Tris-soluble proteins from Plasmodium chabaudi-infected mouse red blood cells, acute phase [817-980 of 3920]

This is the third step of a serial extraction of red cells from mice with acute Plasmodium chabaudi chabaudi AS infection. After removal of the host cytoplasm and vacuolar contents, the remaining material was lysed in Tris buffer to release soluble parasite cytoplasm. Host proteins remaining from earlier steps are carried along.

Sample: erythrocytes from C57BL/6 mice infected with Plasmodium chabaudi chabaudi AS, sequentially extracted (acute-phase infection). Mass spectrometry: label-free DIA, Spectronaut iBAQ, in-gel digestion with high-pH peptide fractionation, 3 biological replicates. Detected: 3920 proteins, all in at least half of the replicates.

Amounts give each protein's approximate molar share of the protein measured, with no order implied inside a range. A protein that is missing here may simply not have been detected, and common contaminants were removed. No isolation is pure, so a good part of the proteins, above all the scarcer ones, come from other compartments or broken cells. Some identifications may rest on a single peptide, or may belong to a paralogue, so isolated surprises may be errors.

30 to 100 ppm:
Broad substrate specificity ATP-binding cassette transporter ABCG2 (Abcg2) from Mus musculus  annotated in: cell membrane and apical cell membrane
Disintegrin and metalloproteinase domain-containing protein 10 (Adam10) from Mus musculus  annotated in: cell membrane and Golgi
Apoptosis-inducing factor 1, mitochondrial (Aifm1) from Mus musculus  annotated in: mitochondrion and cytoplasm
Aflatoxin B1 aldehyde reductase member 2 (Akr7a2) from Mus musculus  annotated in: mitochondrion and Golgi
Delta-aminolevulinic acid dehydratase (Alad) from Mus musculus  annotated in: cytoplasm and cytosol
Methylmalonate-semialdehyde/malonate-semialdehyde dehydrogenase [acylating], mitochondrial (Aldh6a1) from Mus musculus  annotated in: mitochondrion
AP-1 complex subunit gamma-1 (Ap1g1) from Mus musculus  annotated in: Golgi and cytoplasmic vesicle
AP-1 complex subunit sigma-1A (Ap1s1) from Mus musculus  annotated in: Golgi and cytoplasmic vesicle membrane
Apolipoprotein A-I (Apoa1) from Mus musculus  annotated in: secreted
ADP-ribosylation factor 6 (Arf6) from Mus musculus  annotated in: cytoplasm and cytosol
ADP-ribosylation factor-like protein 6-interacting protein 1 (Arl6ip1) from Mus musculus  annotated in: endomembrane system and endoplasmic reticulum
PRA1 family protein 3 (Arl6ip5) from Mus musculus  annotated in: endoplasmic reticulum and cell membrane
ATPase family AAA domain-containing protein 3A (Atad3a) from Mus musculus  annotated in: mitochondrion
Atlastin-2 (Atl2) from Mus musculus  annotated in: endoplasmic reticulum
Endoplasmic reticulum transmembrane helix translocase (Atp13a1) from Mus musculus  annotated in: endoplasmic reticulum
ATP synthase mitochondrial F1 complex assembly factor 2 (Atpaf2) from Mus musculus  annotated in: mitochondrion
T-complex protein 1 subunit gamma (Cct3) from Mus musculus  annotated in: cytoplasm
T-complex protein 1 subunit delta (Cct4) from Mus musculus  annotated in: cytoplasm and melanosome
T-complex protein 1 subunit eta (Cct7) from Mus musculus  annotated in: cytoplasm
Creatine kinase B-type (Ckb) from Mus musculus  annotated in: cytoplasm and cytosol
UMP-CMP kinase (Cmpk1) from Mus musculus  annotated in: nucleus and cytoplasm
2',3'-cyclic-nucleotide 3'-phosphodiesterase (Cnp) from Mus musculus  annotated in: membrane and melanosome
Ubiquinone biosynthesis protein COQ9, mitochondrial (Coq9) from Mus musculus  annotated in: mitochondrion
Carnitine O-palmitoyltransferase 2, mitochondrial (Cpt2) from Mus musculus  annotated in: mitochondrion
Casein kinase I isoform alpha (Csnk1a1) from Mus musculus  annotated in: cytoplasm and cytoskeleton
Spliceosome RNA helicase Ddx39b (Ddx39b) from Mus musculus  annotated in: nucleus and cytoplasm
ATP-dependent RNA helicase DDX3X (Ddx3x) from Mus musculus  annotated in: cell membrane and nucleus
Aspartyl aminopeptidase (Dnpep) from Mus musculus  annotated in: cytoplasm
Enoyl-CoA delta isomerase 2 (Eci2) from Mus musculus  annotated in: mitochondrion and peroxisome
Elongation factor 1-delta (Eef1d) from Mus musculus  annotated in: nucleus
EH domain-containing protein 3 (Ehd3) from Mus musculus  annotated in: recycling endosome membrane and cell membrane
EH domain-containing protein 4 (Ehd4) from Mus musculus  annotated in: early endosome membrane and recycling endosome membrane
Eukaryotic translation initiation factor 1A, X-chromosomal (Eif1ax) from Mus musculus  annotated in: cytoplasm
Eukaryotic translation initiation factor 3 subunit G (Eif3g) from Mus musculus  annotated in: cytoplasm and nucleus
Eukaryotic translation initiation factor 3 subunit M (Eif3m) from Mus musculus  annotated in: cytoplasm
EMILIN-1 (Emilin1) from Mus musculus  annotated in: secreted and extracellular space
Exocyst complex component 3-like protein 4 (Exoc3l4) from Mus musculus
Four and a half LIM domains protein 1 (Fhl1) from Mus musculus  annotated in: cytoplasm and nucleus
Glycine--tRNA ligase (Gars1) from Mus musculus  annotated in: cytoplasm and mitochondrion
Glutaryl-CoA dehydrogenase, mitochondrial (Gcdh) from Mus musculus  annotated in: mitochondrion
Rab GDP dissociation inhibitor alpha (Gdi1) from Mus musculus  annotated in: cytoplasm and Golgi
Glycerol kinase (Gk) from Mus musculus  annotated in: mitochondrion and nucleus
Guanine nucleotide-binding protein G(q) subunit alpha (Gnaq) from Mus musculus  annotated in: cell membrane and Golgi
Guanine nucleotide-binding protein G(z) subunit alpha (Gnaz) from Mus musculus  annotated in: membrane
Guanine nucleotide-binding protein G(I)/G(S)/G(T) subunit beta-2 (Gnb2) from Mus musculus  annotated in: cytoplasm and perinuclear region
Phospholipid hydroperoxide glutathione peroxidase GPX4 (Gpx4) from Mus musculus  annotated in: mitochondrion and cytoplasm
Histidine--tRNA ligase, mitochondrial (Hars2) from Mus musculus  annotated in: mitochondrion
Haloacid dehalogenase-like hydrolase domain-containing 5 (Hdhd5) from Mus musculus
Porphobilinogen deaminase (Hmbs) from Mus musculus  annotated in: cytoplasm and cytosol
Heterogeneous nuclear ribonucleoprotein A3 (Hnrnpa3) from Mus musculus  annotated in: nucleus
Isoleucine--tRNA ligase, cytoplasmic (Iars1) from Mus musculus  annotated in: cytoplasm and cytosol
Isopentenyl-diphosphate Delta-isomerase 1 (Idi1) from Mus musculus  annotated in: peroxisome
Integrin beta-1 (Itgb1) from Mus musculus  annotated in: cell membrane and cell projection
GTPase KRas (Kras) from Mus musculus  annotated in: cell membrane and endomembrane system
LIM and senescent cell antigen-like-containing domain protein 1 (Lims1) from Mus musculus  annotated in: cell junction and focal adhesion
Leucine-rich repeat-containing protein 59 (Lrrc59) from Mus musculus  annotated in: microsome membrane and endoplasmic reticulum
Microtubule-associated protein RP/EB family member 1 (Mapre1) from Mus musculus  annotated in: cytoplasm and cytoskeleton
Methylcrotonoyl-CoA carboxylase subunit alpha, mitochondrial (Mccc1) from Mus musculus  annotated in: mitochondrion
Glutathione S-transferase 3, mitochondrial (Mgst3) from Mus musculus  annotated in: mitochondrion
Megakaryocyte and platelet inhibitory receptor G6b (Mpig6b) from Mus musculus  annotated in: cell membrane
Large ribosomal subunit protein uL11m (Mrpl11) from Mus musculus  annotated in: mitochondrion
Large ribosomal subunit protein uL18m (Mrpl18) from Mus musculus  annotated in: mitochondrion
Large ribosomal subunit protein mL37 (Mrpl37) from Mus musculus  annotated in: mitochondrion
Large ribosomal subunit protein mL40 (Mrpl40) from Mus musculus  annotated in: mitochondrion
Small ribosomal subunit protein mS23 (Mrps23) from Mus musculus  annotated in: mitochondrion
Small ribosomal subunit protein mS34 (Mrps34) from Mus musculus  annotated in: mitochondrion
Nucleosome assembly protein 1-like 4 (Nap1l4) from Mus musculus  annotated in: nucleus and cytoplasm
NADH dehydrogenase [ubiquinone] iron-sulfur protein 3, mitochondrial (Ndufs3) from Mus musculus  annotated in: mitochondrion
Omega-amidase NIT2 (Nit2) from Mus musculus  annotated in: cytoplasm
NSFL1 cofactor p47 (Nsfl1c) from Mus musculus  annotated in: nucleus and Golgi
Dynamin-like GTPase OPA1, mitochondrial (Opa1) from Mus musculus  annotated in: mitochondrion
Poly(rC)-binding protein 1 (Pcbp1) from Mus musculus  annotated in: nucleus and cytoplasm
UMP-CMP kinase, putative (PCHAS_0200700) from Plasmodium chabaudi
selenocysteine-specific elongation factor, putative (PCHAS_0201900) from Plasmodium chabaudi
heptatricopeptide repeat and RAP domain-containing protein, putative (PCHAS_0206500) from Plasmodium chabaudi
protein transport protein SEC31, putative (PCHAS_0313100) from Plasmodium chabaudi
DNA-directed RNA polymerases I, II, and III subunit RPABC2, putative (PCHAS_0402800) from Plasmodium chabaudi
phosphoglycerate mutase, putative (PCHAS_0409300) from Plasmodium chabaudi
HSP20-like chaperone, putative (PCHAS_0412600) from Plasmodium chabaudi
early transcribed membrane protein (PCHAS_0525000) from Plasmodium chabaudi
glutathione peroxidase-like thioredoxin peroxidase, putative (PCHAS_0612200) from Plasmodium chabaudi
Ham1-like protein, putative (PCHAS_0620000) from Plasmodium chabaudi
conserved protein, unknown function (PCHAS_0620300) from Plasmodium chabaudi
2-oxoglutarate dehydrogenase E1 component, putative (PCHAS_0719200) from Plasmodium chabaudi
26S proteasome non-ATPase regulatory subunit 9, putative (PCHAS_0807700) from Plasmodium chabaudi
elongation factor Tu, putative (PCHAS_0832100) from Plasmodium chabaudi
fam-a protein (PCHAS_0900500) from Plasmodium chabaudi
ribosome biogenesis regulatory protein, putative (PCHAS_0920900) from Plasmodium chabaudi
prefoldin subunit 5, putative (PCHAS_0924300) from Plasmodium chabaudi
erythrocyte membrane antigen 1 (PCHAS_1001500) from Plasmodium chabaudi
translocon component PTEX150, putative (PCHAS_1009400) from Plasmodium chabaudi
phosphoenolpyruvate carboxylase, putative (PCHAS_1018700) from Plasmodium chabaudi
conserved Plasmodium protein, unknown function (PCHAS_1020500) from Plasmodium chabaudi
ribose-5-phosphate isomerase, putative (PCHAS_1113800) from Plasmodium chabaudi
pyrroline-5-carboxylate reductase, putative (PCHAS_1133700) from Plasmodium chabaudi
membrane associated histidine-rich protein 1a, putative (PCHAS_1145300) from Plasmodium chabaudi
phosducin-like protein 1, putative (PCHAS_1231800) from Plasmodium chabaudi
trailer hitch homolog, putative (PCHAS_1304500) from Plasmodium chabaudi
DNA primase small subunit, putative (PCHAS_1305800) from Plasmodium chabaudi
conserved protein, unknown function (PCHAS_1326300) from Plasmodium chabaudi
MORC family protein, putative (PCHAS_1336000) from Plasmodium chabaudi
shewanella-like protein phosphatase 1, putative (PCHAS_1337000) from Plasmodium chabaudi
translation initiation factor eIF-2B subunit gamma, putative (PCHAS_1346200) from Plasmodium chabaudi
tryptophan--tRNA ligase, putative (PCHAS_1355300) from Plasmodium chabaudi
U4/U6 small nuclear ribonucleoprotein PRP4, putative (PCHAS_1361500) from Plasmodium chabaudi
U4/U6 small nuclear ribonucleoprotein PRP3, putative (PCHAS_1409700) from Plasmodium chabaudi
eukaryotic translation initation factor 4 gamma, putative (PCHAS_1413200) from Plasmodium chabaudi
conserved Plasmodium protein, unknown function (PCHAS_1419300) from Plasmodium chabaudi
transcription elongation factor s-II, putative (PCHAS_1422900) from Plasmodium chabaudi
PPPDE peptidase domain-containing protein, putative (PCHAS_1435500) from Plasmodium chabaudi
splicing factor 3B subunit 3, putative (PCHAS_1451700) from Plasmodium chabaudi
acyl-CoA synthetase, putative (PCHAS_1455600) from Plasmodium chabaudi
cytoadherence linked asexual protein, putative (PCHAS_1468100) from Plasmodium chabaudi
cGMP-specific 3',5'-cyclic phosphodiesterase (Pde5a) from Mus musculus
Phosphoglycerate mutase 1 (Pgam1) from Mus musculus
6-phosphogluconate dehydrogenase, decarboxylating (Pgd) from Mus musculus  annotated in: cytoplasm
6-phosphogluconolactonase (Pgls) from Mus musculus  annotated in: cytoplasm
Glycerol-3-phosphate phosphatase (Pgp) from Mus musculus
Membrane-associated progesterone receptor component 2 (Pgrmc2) from Mus musculus  annotated in: membrane and nucleus
Phosphatidylinositol 4-kinase alpha (Pi4ka) from Mus musculus  annotated in: cytoplasm and cell membrane
Protein phosphatase 1B (Ppm1b) from Mus musculus  annotated in: cytoplasm and cytosol
Serine/threonine-protein phosphatase PP1-alpha catalytic subunit (Ppp1ca) from Mus musculus  annotated in: cytoplasm and nucleus
Serine/threonine-protein phosphatase 2A catalytic subunit beta isoform (Ppp2cb) from Mus musculus  annotated in: cytoplasm and nucleus
cAMP-dependent protein kinase catalytic subunit beta (Prkacb) from Mus musculus  annotated in: cytoplasm and cell membrane
Proteasome subunit alpha type-3 (Psma3) from Mus musculus  annotated in: cytoplasm and nucleus
Proteasome subunit beta type-5 (Psmb5) from Mus musculus  annotated in: cytoplasm and nucleus
Proteasome subunit beta type-7 (Psmb7) from Mus musculus  annotated in: cytoplasm and nucleus
26S proteasome non-ATPase regulatory subunit 13 (Psmd13) from Mus musculus
Polypyrimidine tract-binding protein 3 (Ptbp3) from Mus musculus
Prostaglandin E synthase 3 (Ptges3) from Mus musculus  annotated in: cytoplasm
Serine/threonine-protein phosphatase 2A activator (Ptpa) from Mus musculus  annotated in: cytoplasm and nucleus
Ras-related protein Rab-5B (Rab5b) from Mus musculus  annotated in: cell membrane and early endosome membrane
UV excision repair protein RAD23 homolog A (Rad23a) from Mus musculus  annotated in: nucleus
Arginine--tRNA ligase, cytoplasmic (Rars1) from Mus musculus  annotated in: cytoplasm and cytosol
RNA-binding protein 3 (Rbm3) from Mus musculus  annotated in: nucleus and cytoplasm
Retinol dehydrogenase 11 (Rdh11) from Mus musculus  annotated in: endoplasmic reticulum
Large ribosomal subunit protein uL14 (Rpl23) from Mus musculus  annotated in: cytoplasm
Large ribosomal subunit protein eL30 (Rpl30) from Mus musculus  annotated in: cytoplasm
Small ribosomal subunit protein eS12 (Rps12) from Mus musculus  annotated in: nucleus and nucleolus
Small ribosomal subunit protein eS24 (Rps24) from Mus musculus  annotated in: cytoplasm and nucleus
Small ribosomal subunit protein eS28 (Rps28) from Mus musculus  annotated in: cytoplasm and cytosol
Protein S100-A9 (S100a9) from Mus musculus  annotated in: secreted and cytoplasm
Secretory carrier-associated membrane protein 1 (Scamp1) from Mus musculus  annotated in: Golgi and recycling endosome membrane
Stromal cell-derived factor 2-like protein 1 (Sdf2l1) from Mus musculus  annotated in: endoplasmic reticulum
Serine incorporator 3 (Serinc3) from Mus musculus  annotated in: cell membrane and Golgi
Protein SEY1 homolog (SEY1) from Plasmodium chabaudi  annotated in: endoplasmic reticulum
Sphingosine-1-phosphate phosphatase 1 (Sgpp1) from Mus musculus  annotated in: endoplasmic reticulum and cell membrane
Mitoferrin-1 (Slc25a37) from Mus musculus  annotated in: mitochondrion
Equilibrative nucleoside transporter 1 (Slc29a1) from Mus musculus  annotated in: basolateral cell membrane and apical cell membrane
Protein SLFN14 (Slfn14) from Mus musculus  annotated in: nucleus
Synaptosomal-associated protein 23 (Snap23) from Mus musculus  annotated in: cell membrane and synapse
Proto-oncogene tyrosine-protein kinase Src (Src) from Mus musculus  annotated in: cell membrane and mitochondrion
Hsc70-interacting protein (St13) from Mus musculus  annotated in: cytoplasm
Metalloreductase STEAP3 (Steap3) from Mus musculus  annotated in: endosome membrane
Syntaxin-12 (Stx12) from Mus musculus  annotated in: endosome membrane and Golgi
Syntaxin-binding protein 2 (Stxbp2) from Mus musculus
Transaldolase (Taldo1) from Mus musculus  annotated in: nucleus and cytoplasm
Threonine--tRNA ligase, mitochondrial (Tars2) from Mus musculus  annotated in: mitochondrion
Transmembrane emp24 domain-containing protein 9 (Tmed9) from Mus musculus  annotated in: endoplasmic reticulum and Golgi
Tetraspanin-14 (Tspan14) from Mus musculus  annotated in: cell membrane
Twinfilin-1 (Twf1) from Mus musculus  annotated in: cytoplasm and cytoskeleton
(E3-independent) E2 ubiquitin-conjugating enzyme UBE2O (Ube2o) from Mus musculus  annotated in: cytoplasm and nucleus
Cytochrome b-c1 complex subunit Rieske, mitochondrial (Uqcrfs1) from Mus musculus  annotated in: mitochondrion
Ubiquitin carboxyl-terminal hydrolase 5 (Usp5) from Mus musculus  annotated in: cytoplasm and stress granule